## Drosophila melanogaster Mannose-6-phosphate isomerase (Mpi)

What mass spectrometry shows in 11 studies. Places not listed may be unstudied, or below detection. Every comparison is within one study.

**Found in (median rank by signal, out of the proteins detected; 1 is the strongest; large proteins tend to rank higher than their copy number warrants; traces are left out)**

* prepupa [no. 890 of 6900 (1 study)]
* larva [no. 800 of 5100 (2 studies, 430 to 1200)]
* whole body [no. 1100 of 4300 (2 studies, 1100 to 1200)]
* head [no. 1500 of 5100 (2 studies, 1300 to 1700)]
* midgut [no. 1100 of 2400 (1 study)]
* S2 cells (Drosophila melanogaster with Cricket paralysis virus) [no. 910 of 1400 (1 study)]
* flight muscle [no. 1200 of 2200 (1 study)]
* testis [no. 2500 of 5700 (1 study)]

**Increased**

* P. entomophila infection (6 h) vs uninfected [dissected guts of adult male Drosophila melanogaster]: 2.2× (n=5)
* P. entomophila infection (16 h) vs uninfected [dissected guts of adult male Drosophila melanogaster]: 2.2× (n=5)
* P. entomophila infection (16 h) vs uninfected [dissected guts of adult female Drosophila melanogaster]: 1.8× (n=5)

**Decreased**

* salm knockdown vs wild type [indirect flight muscles of adult Drosophila melanogaster]: 1.8× (n=2)

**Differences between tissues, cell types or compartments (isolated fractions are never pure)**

* jump muscle vs flight muscle [Drosophila melanogaster]: 3.6× lower (n=2)